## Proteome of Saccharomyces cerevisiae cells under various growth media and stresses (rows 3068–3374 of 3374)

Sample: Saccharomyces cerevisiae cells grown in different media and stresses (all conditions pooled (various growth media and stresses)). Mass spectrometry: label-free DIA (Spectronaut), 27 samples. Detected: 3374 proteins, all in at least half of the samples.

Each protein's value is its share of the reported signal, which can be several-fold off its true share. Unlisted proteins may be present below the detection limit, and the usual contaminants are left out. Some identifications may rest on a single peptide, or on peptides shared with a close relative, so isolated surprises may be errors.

ASI2: 11 ppm, detected in 25 of 27
SCW11: 11 ppm, detected in 16 of 27
GYP6: 11 ppm
VPS54: 11 ppm, detected in 26 of 27
TRM732: 11 ppm
CFD1: 10 ppm, detected in 25 of 27
YDR090C: 10 ppm, detected in 23 of 27
UBP10: 10 ppm
NMD2: 10 ppm
TRM12: 10 ppm, detected in 24 of 27
CRZ1: 10 ppm, detected in 21 of 27
TIP20: 10 ppm
YME2: 10 ppm
QCR9: 10 ppm, detected in 15 of 27
SIR4: 10 ppm
NCS2: 10 ppm, detected in 24 of 27
ISW2: 10 ppm
UME1: 10 ppm
STB3: 10 ppm
PIK1: 10 ppm
PRM8: 10 ppm
THI80: 9.9 ppm
MET4: 9.9 ppm
YDR514C: 9.9 ppm, detected in 22 of 27
ITC1: 9.9 ppm
YOL107W: 9.9 ppm, detected in 22 of 27
STE18: 9.8 ppm
MSW1: 9.8 ppm, detected in 25 of 27
BEM4: 9.8 ppm
ARK1: 9.8 ppm, detected in 17 of 27
MKS1: 9.8 ppm, detected in 26 of 27
MSL1: 9.7 ppm, detected in 20 of 27
RNH201: 9.7 ppm, detected in 19 of 27
TPO5: 9.7 ppm, detected in 24 of 27
CTK3: 9.7 ppm, detected in 26 of 27
YBR242W: 9.7 ppm
NTE1: 9.6 ppm
SLO1: 9.6 ppm
TCO89: 9.5 ppm
STE5: 9.5 ppm
MSB1: 9.5 ppm
PDE1: 9.5 ppm
SDH5: 9.5 ppm, detected in 18 of 27
YJL133C-A: 9.4 ppm, detected in 22 of 27
ATP12: 9.4 ppm
IML1: 9.4 ppm, detected in 26 of 27
VID22: 9.4 ppm
YPP1: 9.4 ppm
URN1: 9.4 ppm, detected in 21 of 27
RSE1: 9.4 ppm
GCN5: 9.4 ppm, detected in 23 of 27
APJ1: 9.3 ppm, detected in 20 of 27
MCT1: 9.3 ppm, detected in 26 of 27
SUM1: 9.3 ppm
MRP13: 9.3 ppm
YMR087W: 9.3 ppm, detected in 22 of 27
PIH1: 9.3 ppm
YNL115C: 9.2 ppm
PGA1: 9.2 ppm, detected in 22 of 27
MDS3: 9.2 ppm, detected in 24 of 27
YHR122W: 9.1 ppm, detected in 23 of 27
SIZ1: 9.1 ppm, detected in 18 of 27
SAN1: 9.1 ppm
MRPL25: 9.1 ppm, detected in 24 of 27
YML082W: 9.1 ppm
HAP1: 9 ppm
ABZ2: 9 ppm
NVJ1: 9 ppm, detected in 23 of 27
SGF29: 9 ppm, detected in 18 of 27
VPS51: 8.9 ppm, detected in 26 of 27
AUR1: 8.9 ppm, detected in 19 of 27
ECI1: 8.9 ppm, detected in 14 of 27
APL1: 8.9 ppm
IRC25: 8.9 ppm
MAK32: 8.9 ppm, detected in 18 of 27
YOR289W: 8.9 ppm, detected in 19 of 27
SSL1: 8.8 ppm, detected in 26 of 27
MUD1: 8.8 ppm, detected in 21 of 27
MET1: 8.8 ppm, detected in 14 of 27
MPO1: 8.8 ppm, detected in 18 of 27
HUL5: 8.7 ppm
TPO4: 8.7 ppm, detected in 16 of 27
YKL075C: 8.7 ppm
CHK1: 8.6 ppm, detected in 25 of 27
SWI1: 8.6 ppm, detected in 19 of 27
BMT5: 8.6 ppm, detected in 21 of 27
YNL320W: 8.6 ppm
SBE22: 8.6 ppm
RAV1: 8.6 ppm
TRS20: 8.5 ppm
DUR1,2: 8.5 ppm, detected in 25 of 27
JJJ1: 8.5 ppm, detected in 23 of 27
GID7: 8.5 ppm, detected in 26 of 27
MRPS12: 8.5 ppm, detected in 23 of 27
TRS130: 8.5 ppm
MRP20: 8.5 ppm, detected in 23 of 27
NHP10: 8.5 ppm, detected in 26 of 27
MDM31: 8.5 ppm, detected in 20 of 27
MOT1: 8.4 ppm
HAA1: 8.4 ppm
CSN12: 8.4 ppm, detected in 24 of 27
MET2: 8.4 ppm, detected in 19 of 27
VPS17: 8.4 ppm
RSM28: 8.4 ppm, detected in 22 of 27
CUE3: 8.4 ppm, detected in 26 of 27
CWC2: 8.3 ppm, detected in 16 of 27
GOT1: 8.3 ppm, detected in 25 of 27
PTP3: 8.3 ppm, detected in 26 of 27
ICP55: 8.3 ppm, detected in 23 of 27
POP8: 8.3 ppm
TMN3: 8.3 ppm, detected in 26 of 27
ARA2: 8.1 ppm, detected in 18 of 27
LGE1: 8.1 ppm
STE13: 8.1 ppm
ADR1: 8 ppm, detected in 24 of 27
SYF2: 8 ppm, detected in 26 of 27
YGR126W: 8 ppm, detected in 25 of 27
CPR4: 8 ppm, detected in 17 of 27
SAD1: 7.9 ppm
TSR3: 7.9 ppm, detected in 22 of 27
TRS85: 7.9 ppm, detected in 25 of 27
PSF3: 7.9 ppm, detected in 26 of 27
SPT7: 7.8 ppm
GCN2: 7.8 ppm, detected in 24 of 27
GPC1: 7.8 ppm, detected in 24 of 27
YDR461C-A: 7.8 ppm, detected in 24 of 27
IRC6: 7.8 ppm, detected in 23 of 27
OCA4: 7.8 ppm
VPS52: 7.7 ppm
ECM31: 7.7 ppm, detected in 25 of 27
FPS1: 7.7 ppm
GIP4: 7.7 ppm, detected in 26 of 27
ATE1: 7.7 ppm, detected in 21 of 27
PRI2: 7.7 ppm, detected in 25 of 27
DAS2: 7.5 ppm, detected in 25 of 27
CCH1: 7.5 ppm, detected in 24 of 27
GAB1: 7.5 ppm, detected in 20 of 27
TFC3: 7.5 ppm, detected in 20 of 27
STE14: 7.4 ppm, detected in 24 of 27
INP52: 7.4 ppm
PUF2: 7.4 ppm, detected in 26 of 27
YPK3: 7.4 ppm
MED6: 7.3 ppm, detected in 25 of 27
SAM37: 7.3 ppm
YLL032C: 7.3 ppm
FAD1: 7.3 ppm
SPC24: 7.3 ppm, detected in 14 of 27
SPC25: 7.3 ppm, detected in 18 of 27
RAD52: 7.2 ppm, detected in 26 of 27
ANT1: 7.2 ppm
NSE3: 7.2 ppm, detected in 22 of 27
YMR262W: 7.2 ppm, detected in 21 of 27
CAF120: 7.2 ppm, detected in 24 of 27
SEC20: 7.2 ppm
MRC1: 7.1 ppm, detected in 23 of 27
CSM1: 7.1 ppm, detected in 22 of 27
YPL150W: 7.1 ppm, detected in 24 of 27
GIS4: 7.1 ppm, detected in 18 of 27
MIL1: 7 ppm, detected in 23 of 27
HDA3: 7 ppm
HIR3: 7 ppm, detected in 21 of 27
CRM2: 6.9 ppm, detected in 26 of 27
UBP7: 6.9 ppm, detected in 26 of 27
OPY2: 6.9 ppm, detected in 18 of 27
MAG1: 6.8 ppm
HSV2: 6.8 ppm, detected in 15 of 27
RIT1: 6.8 ppm, detected in 16 of 27
FOB1: 6.8 ppm, detected in 23 of 27
SEI1: 6.7 ppm, detected in 21 of 27
RAD10: 6.7 ppm, detected in 21 of 27
CAN1: 6.7 ppm, detected in 16 of 27
FKH2: 6.6 ppm, detected in 24 of 27
TOF1: 6.5 ppm, detected in 25 of 27
PRP6: 6.5 ppm
BUL2: 6.5 ppm, detected in 26 of 27
HST1: 6.5 ppm, detected in 18 of 27
OMS1: 6.5 ppm, detected in 19 of 27
PRP46: 6.4 ppm
YGL140C: 6.4 ppm, detected in 26 of 27
AFT1: 6.4 ppm, detected in 23 of 27
MGL2: 6.4 ppm, detected in 19 of 27
TAF7: 6.4 ppm, detected in 25 of 27
CEF1: 6.4 ppm, detected in 25 of 27
NAR1: 6.3 ppm, detected in 15 of 27
SWR1: 6.3 ppm
DPH6: 6.3 ppm
ATG40: 6.3 ppm
EAF5: 6.2 ppm, detected in 16 of 27
DUS4: 6.2 ppm, detected in 26 of 27
MPS2: 6.2 ppm, detected in 26 of 27
YNR040W: 6.2 ppm, detected in 19 of 27
MPH1: 6.2 ppm
YAT2: 6.2 ppm, detected in 15 of 27
TFC8: 6.1 ppm, detected in 22 of 27
AGP2: 6.1 ppm, detected in 15 of 27
ATG1: 6 ppm, detected in 25 of 27
ESL2: 6 ppm, detected in 22 of 27
VBA1: 6 ppm, detected in 18 of 27
LCB5: 6 ppm, detected in 22 of 27
FKH1: 6 ppm, detected in 15 of 27
RHO4: 5.9 ppm, detected in 17 of 27
YJU2: 5.8 ppm, detected in 21 of 27
LAM1: 5.8 ppm, detected in 26 of 27
YEH2: 5.8 ppm
PRR1: 5.8 ppm, detected in 23 of 27
PFK26: 5.8 ppm, detected in 16 of 27
VPS8: 5.8 ppm, detected in 15 of 27
FUI1: 5.7 ppm, detected in 15 of 27
VHR2: 5.7 ppm, detected in 18 of 27
VAM6: 5.7 ppm
LAM6: 5.5 ppm
VPS64: 5.5 ppm
MMM1: 5.5 ppm
PEX15: 5.5 ppm, detected in 19 of 27
SNF5: 5.5 ppm
ECM2: 5.4 ppm, detected in 25 of 27
SNU71: 5.4 ppm
WSC2: 5.3 ppm, detected in 19 of 27
MRPS18: 5.3 ppm, detected in 21 of 27
RIM13: 5.3 ppm, detected in 18 of 27
APL3: 5.3 ppm
RGA2: 5.2 ppm, detected in 25 of 27
TOD6: 5.2 ppm, detected in 14 of 27
PEX7: 5.2 ppm, detected in 26 of 27
BUD13: 5.2 ppm, detected in 24 of 27
SSN3: 5.2 ppm, detected in 15 of 27
FMC1: 5.1 ppm, detected in 19 of 27
OCA5: 5.1 ppm, detected in 26 of 27
PFA3: 5 ppm, detected in 26 of 27
JIP4: 5 ppm, detected in 18 of 27
OPI1: 5 ppm, detected in 26 of 27
IMA1: 4.9 ppm, detected in 24 of 27
PMT7: 4.9 ppm
IOC4: 4.9 ppm, detected in 16 of 27
FMP25: 4.8 ppm, detected in 24 of 27
TRI1: 4.8 ppm, detected in 22 of 27
ALG3: 4.8 ppm, detected in 21 of 27
TMN2: 4.8 ppm, detected in 15 of 27
HAL9: 4.7 ppm, detected in 14 of 27
GPI14: 4.6 ppm, detected in 20 of 27
LST8: 4.6 ppm
CTI6: 4.6 ppm, detected in 21 of 27
PEX3: 4.6 ppm, detected in 22 of 27
NAM8: 4.5 ppm, detected in 21 of 27
FDO1: 4.5 ppm, detected in 23 of 27
MRPS9: 4.4 ppm, detected in 23 of 27
FYV10: 4.3 ppm, detected in 22 of 27
VAM3: 4.3 ppm
DRN1: 4.2 ppm, detected in 26 of 27
REF2: 4.1 ppm, detected in 26 of 27
TPN1: 4.1 ppm, detected in 15 of 27
CSM3: 4.1 ppm, detected in 23 of 27
FMT1: 4.1 ppm, detected in 23 of 27
BCK1: 4.1 ppm, detected in 20 of 27
POL32: 4 ppm, detected in 26 of 27
CLF1: 4 ppm, detected in 21 of 27
PEX13: 4 ppm, detected in 20 of 27
APC4: 4 ppm, detected in 22 of 27
MSH3: 3.9 ppm
MRX1: 3.9 ppm, detected in 23 of 27
SPP41: 3.9 ppm, detected in 26 of 27
NTH2: 3.9 ppm, detected in 16 of 27
MHF2: 3.9 ppm, detected in 18 of 27
CPR2: 3.9 ppm, detected in 16 of 27
TOF2: 3.9 ppm, detected in 19 of 27
VHR1: 3.9 ppm, detected in 19 of 27
SKN1: 3.8 ppm, detected in 19 of 27
TAF3: 3.8 ppm
RTP1: 3.8 ppm
VPS25: 3.8 ppm, detected in 19 of 27
BER1: 3.7 ppm, detected in 21 of 27
MOB2: 3.6 ppm, detected in 17 of 27
AIM10: 3.6 ppm, detected in 26 of 27
MBP1: 3.5 ppm, detected in 19 of 27
CTF18: 3.5 ppm, detected in 21 of 27
LRG1: 3.3 ppm, detected in 15 of 27
NIT2: 3.2 ppm, detected in 17 of 27
FEX1/FEX2: 3 ppm, detected in 22 of 27
SWT1: 3 ppm, detected in 21 of 27
YOR022C: 2.9 ppm, detected in 17 of 27
YRF1-3/YRF1-7/YRF1-1/…: 2.9 ppm, detected in 25 of 27
IBD2: 2.8 ppm, detected in 16 of 27
MIP1: 2.8 ppm, detected in 20 of 27
DAL81: 2.7 ppm, detected in 25 of 27
THP3: 2.5 ppm, detected in 18 of 27
YOL159C-A: 2.5 ppm, detected in 14 of 27
SRB5: 2.5 ppm, detected in 16 of 27
SRO77: 2.5 ppm, detected in 21 of 27
MRE11: 2.4 ppm, detected in 24 of 27
PIB1: 2.3 ppm, detected in 20 of 27
HRQ1: 2.3 ppm, detected in 17 of 27
CPD1: 2.2 ppm, detected in 15 of 27
DAL7: 2.2 ppm, detected in 16 of 27
MSH1: 2 ppm, detected in 17 of 27
VPS72: 1.7 ppm, detected in 18 of 27
NIS1: 1.6 ppm, detected in 17 of 27
COQ9: 1.4 ppm, detected in 14 of 27
GPR1: 1.3 ppm, detected in 23 of 27
AEP2: 1.3 ppm, detected in 18 of 27
FAB1: 1.2 ppm, detected in 17 of 27
MET30: 1.1 ppm, detected in 14 of 27
ENV7: 1.1 ppm, detected in 14 of 27
ATG17: 1.1 ppm, detected in 20 of 27
SDH6: 1.1 ppm, detected in 14 of 27
SRS2: 1 ppm, detected in 15 of 27
ENV9: 0.78 ppm, detected in 17 of 27
APC2: 0.69 ppm, detected in 14 of 27